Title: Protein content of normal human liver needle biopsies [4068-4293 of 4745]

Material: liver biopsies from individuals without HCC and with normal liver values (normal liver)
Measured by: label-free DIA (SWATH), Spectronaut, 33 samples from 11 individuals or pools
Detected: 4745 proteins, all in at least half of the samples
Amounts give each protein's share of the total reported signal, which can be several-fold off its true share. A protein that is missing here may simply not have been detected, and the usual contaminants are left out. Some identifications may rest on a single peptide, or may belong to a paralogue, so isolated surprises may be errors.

rank,gene,accession,amount (ppm),found in
4068,ATP6V0A1,Q93050,9.3,23/33
4069,NMI,Q13287,9.3,23/33
4070,WDR33,Q9C0J8,9.3,28/33
4071,H1-1,Q02539,9.3,33/33
4072,RABGGTB,P53611,9.3,26/33
4073,MYO5A,Q9Y4I1,9.2,32/33
4074,SH3GLB2,Q9NR46,9.2,31/33
4075,FGD4,Q96M96,9.2,33/33
4076,NRP1,O14786,9.2,26/33
4077,MRPL27,Q9P0M9,9.2,27/33
4078,TRIP12,Q14669,9.2,32/33
4079,EIF2B2,P49770,9.2,33/33
4080,SIGLEC1,Q9BZZ2,9.2,31/33
4081,NR3C1,P04150,9.2,33/33
4082,AKT1,P31749,9.2,33/33
4083,YIF1A,O95070,9.1,33/33
4084,AQP11,Q8NBQ7,9.1,17/33
4085,HARS2,P49590,9.1,33/33
4086,FCSK,Q8N0W3,9.1,33/33
4087,COA5,Q86WW8,9.1,26/33
4088,ANKRD28,O15084,9.1,28/33
4089,NFKB2,Q00653,9.1,24/33
4090,BAIAP2L1,Q9UHR4,9.1,30/33
4091,PRR14L,Q5THK1,9.1,22/33
4092,DRAP1,Q14919,9.1,33/33
4093,ABCG8,Q9H221,9.1,32/33
4094,PLXND1,Q9Y4D7,9.1,22/33
4095,CERT1,Q9Y5P4,9.1,33/33
4096,MXRA7,P84157,9.1,33/33
4097,CYBRD1,Q53TN4,9.1,30/33
4098,SPCS1,Q9Y6A9,9,20/33
4099,GOLGA5,Q8TBA6,9,29/33
4100,NUDT19,A8MXV4,9,28/33
4101,ADPGK,Q9BRR6,9,28/33
4102,VPS13C,Q709C8,9,33/33
4103,PLD2,O14939,9,28/33
4104,TSG101,Q99816,9,27/33
4105,FYTTD1,Q96QD9,9,30/33
4106,WDR26,Q9H7D7,9,27/33
4107,LRMDA,Q9H2I8,9,24/33
4108,UTP3,Q9NQZ2,9,27/33
4109,ZC3HC1,Q86WB0,9,33/33
4110,PPFIBP2,Q8ND30,9,33/33
4111,PDS5B,Q9NTI5,9,32/33
4112,ARSB,P15848,9,33/33
4113,TRAPPC1,Q9Y5R8,8.9,29/33
4114,GFM2,Q969S9,8.9,30/33
4115,STAM,Q92783,8.9,32/33
4116,PDS5A,Q29RF7,8.9,30/33
4117,SMARCA5,O60264,8.9,33/33
4118,DCTN5,Q9BTE1,8.9,29/33
4119,SORL1,Q92673,8.9,32/33
4120,BUD31,P41223,8.9,33/33
4121,FKBP9,O95302,8.8,23/33
4122,STK25,O00506,8.8,33/33
4123,UBQLN4,Q9NRR5,8.8,27/33
4124,MRE11,P49959,8.8,32/33
4125,OSBPL11,Q9BXB4,8.8,33/33
4126,MRPL13,Q9BYD1,8.8,31/33
4127,EIF1AY,O14602,8.8,17/33
4128,ARR3,P36575,8.7,23/33
4129,ZC3H4,Q9UPT8,8.7,23/33
4130,PAAF1,Q9BRP4,8.7,25/33
4131,MRPS35,P82673,8.7,30/33
4132,PLGRKT,Q9HBL7,8.7,17/33
4133,WDR37,Q9Y2I8,8.7,33/33
4134,EGLN1,Q9GZT9,8.7,33/33
4135,USP24,Q9UPU5,8.7,31/33
4136,AP3M1,Q9Y2T2,8.6,28/33
4137,STRN,O43815,8.6,25/33
4138,HSPBP1,Q9NZL4,8.6,31/33
4139,LYRM7,Q5U5X0,8.6,31/33
4140,EPX,P11678,8.6,27/33
4141,IGBP1,P78318,8.5,30/33
4142,FIP1L1,Q6UN15,8.5,33/33
4143,MRPS34,P82930,8.5,31/33
4144,ERICH5,Q6P6B1,8.5,26/33
4145,PVR,P15151,8.5,32/33
4146,TERF2IP,Q9NYB0,8.5,33/33
4147,HTATSF1,O43719,8.5,33/33
4148,VPS28,Q9UK41,8.5,25/33
4149,PCP4L1,A6NKN8,8.5,24/33
4150,IGHV3-49,A0A0A0MS15,8.5,27/33
4151,TRAPPC5,Q8IUR0,8.5,27/33
4152,PIP4K2C,Q8TBX8,8.5,32/33
4153,KANK3,Q6NY19,8.5,26/33
4154,EFL1,Q7Z2Z2,8.5,30/33
4155,ATE1,O95260,8.5,25/33
4156,ZNF638,Q14966,8.5,31/33
4157,RRAGC,Q9HB90,8.5,33/33
4158,BCL2L1,Q07817,8.4,31/33
4159,POGLUT3,Q7Z4H8,8.4,27/33
4160,TTLL2,Q9BWV7,8.4,32/33
4161,DNAJB4,Q9UDY4,8.4,33/33
4162,DIS3,Q9Y2L1,8.4,31/33
4163,NUP214,P35658,8.4,32/33
4164,MON2,Q7Z3U7,8.4,33/33
4165,RBM42,Q9BTD8,8.4,29/33
4166,RAVER1,Q8IY67,8.4,28/33
4167,ENG,P17813,8.4,29/33
4168,ITGA9,Q13797,8.3,31/33
4169,NRBP2,Q9NSY0,8.3,23/33
4170,BCCIP,Q9P287,8.3,29/33
4171,TNPO2,O14787,8.3,33/33
4172,PPP4R2,Q9NY27,8.3,33/33
4173,ROCK1,Q13464,8.3,33/33
4174,GON7,Q9BXV9,8.3,21/33
4175,MRPL47,Q9HD33,8.3,30/33
4176,SWAP70,Q9UH65,8.3,28/33
4177,PLEKHA1,Q9HB21,8.3,25/33
4178,BLOC1S1,P78537,8.3,23/33
4179,TBC1D5,Q92609,8.3,30/33
4180,ATP2B1,P20020,8.3,24/33
4181,PDK4,Q16654,8.3,27/33
4182,PTPN1,P18031,8.3,24/33
4183,CCDC88A,Q3V6T2,8.2,21/33
4184,SMARCA2,P51531,8.2,28/33
4185,IGHV4-28,A0A0C4DH34,8.2,18/33
4186,SRD5A1,P18405,8.2,21/33
4187,NUDT14,O95848,8.2,27/33
4188,PTPN23,Q9H3S7,8.2,29/33
4189,LLGL2,Q6P1M3,8.2,33/33
4190,DFFA,O00273,8.2,33/33
4191,MPRIP,Q6WCQ1,8.2,30/33
4192,HCFC1,P51610,8.2,33/33
4193,GBP2,P32456,8.2,33/33
4194,RRP12,Q5JTH9,8.1,30/33
4195,GPD2,P43304,8.1,31/33
4196,TBC1D8B,Q0IIM8,8.1,27/33
4197,PSMG2,Q969U7,8.1,29/33
4198,DPP4,P27487,8.1,19/33
4199,RRP9,O43818,8.1,29/33
4200,SSH3,Q8TE77,8.1,24/33
4201,PANK1,Q8TE04,8.1,20/33
4202,DAB2,P98082,8.1,25/33
4203,RBM15,Q96T37,8.1,33/33
4204,MACROH2A2,Q9P0M6,8.1,19/33
4205,PPP1R18,Q6NYC8,8.1,31/33
4206,SUN1,O94901,8.1,30/33
4207,EMG1,Q92979,8.1,19/33
4208,PLXNB1,O43157,8.1,24/33
4209,IMPACT,Q9P2X3,8.1,30/33
4210,NUDCD1,Q96RS6,8,28/33
4211,LYRM1,O43325,8,24/33
4212,PPP6C,O00743,8,29/33
4213,TMEM82,A0PJX8,8,21/33
4214,POLR2B,P30876,8,33/33
4215,HOOK3,Q86VS8,8,32/33
4216,PEX13,Q92968,8,31/33
4217,POSTN,Q15063,8,25/33
4218,NEDD4,P46934,8,23/33
4219,SPTLC1,O15269,8,23/33
4220,ENAH,Q8N8S7,7.9,27/33
4221,CPD,O75976,7.9,31/33
4222,CDK9,P50750,7.9,33/33
4223,LYAR,Q9NX58,7.9,33/33
4224,WDR18,Q9BV38,7.9,28/33
4225,EPM2A,O95278,7.9,19/33
4226,PPM1B,O75688,7.9,32/33
4227,SLC44A1,Q8WWI5,7.9,24/33
4228,MRPL4,Q9BYD3,7.9,32/33
4229,RPP30,P78346,7.9,32/33
4230,ATXN2,Q99700,7.9,33/33
4231,FARP2,O94887,7.9,26/33
4232,UNC93B1,Q9H1C4,7.9,18/33
4233,TRIM22,Q8IYM9,7.9,30/33
4234,BLOC1S4,Q9NUP1,7.9,26/33
4235,NCKIPSD,Q9NZQ3,7.8,31/33
4236,DHX29,Q7Z478,7.8,33/33
4237,HSD17B14,Q9BPX1,7.8,19/33
4238,DHX30,Q7L2E3,7.8,26/33
4239,XPOT,O43592,7.8,19/33
4240,EBNA1BP2,Q99848,7.8,20/33
4241,NDEL1,Q9GZM8,7.8,19/33
4242,PTS,Q03393,7.8,18/33
4243,RHEB,Q15382,7.8,18/33
4244,COL12A1,Q99715,7.7,22/33
4245,OAS3,Q9Y6K5,7.7,32/33
4246,GSTA4,O15217,7.7,18/33
4247,MFSD10,Q14728,7.7,30/33
4248,LRRC41,Q15345,7.7,19/33
4249,PEX1,O43933,7.7,25/33
4250,ADAMTS10,Q9H324,7.7,21/33
4251,CALCOCO2,Q13137,7.6,26/33
4252,ERLEC1,Q96DZ1,7.6,23/33
4253,INPP5D,Q92835,7.6,24/33
4254,PRUNE1,Q86TP1,7.6,28/33
4255,HEATR3,Q7Z4Q2,7.6,21/33
4256,SIRPA,P78324,7.6,21/33
4257,MFAP1,P55081,7.6,27/33
4258,RCL1,Q9Y2P8,7.6,23/33
4259,APBB1IP,Q7Z5R6,7.6,28/33
4260,RBM28,Q9NW13,7.6,28/33
4261,SYNJ2,O15056,7.6,19/33
4262,KCMF1,Q9P0J7,7.5,30/33
4263,BMP2K,Q9NSY1,7.5,26/33
4264,ARMCX3,Q9UH62,7.5,21/33
4265,KANK1,Q14678,7.5,33/33
4266,EIF2D,P41214,7.5,33/33
4267,ZNF512B,Q96KM6,7.5,23/33
4268,NIPBL,Q6KC79,7.5,17/33
4269,CDIPT,O14735,7.5,20/33
4270,TNPO3,Q9Y5L0,7.5,33/33
4271,BTN3A3,O00478,7.5,19/33
4272,DCTPP1,Q9H773,7.5,33/33
4273,NSMAF,Q92636,7.5,18/33
4274,USP4,Q13107,7.5,17/33
4275,RALGAPA2,Q2PPJ7,7.4,29/33
4276,DOLPP1,Q86YN1,7.4,19/33
4277,LCLAT1,Q6UWP7,7.4,20/33
4278,LMBRD2,Q68DH5,7.4,23/33
4279,HECTD1,Q9ULT8,7.4,33/33
4280,MRPL3,P09001,7.4,23/33
4281,EXOC4,Q96A65,7.4,33/33
4282,MDK,P21741,7.4,30/33
4283,TMEM86B,Q8N661,7.4,20/33
4284,MRPS5,P82675,7.4,21/33
4285,PTP4A1,Q93096,7.3,17/33
4286,PDLIM7,Q9NR12,7.3,19/33
4287,SIL1,Q9H173,7.3,29/33
4288,SNX8,Q9Y5X2,7.3,29/33
4289,SRR,Q9GZT4,7.3,24/33
4290,UACA,Q9BZF9,7.3,28/33
4291,FBXO7,Q9Y3I1,7.3,21/33
4292,DMAC2,Q9NW81,7.3,18/33
4293,RCC1L,Q96I51,7.2,21/33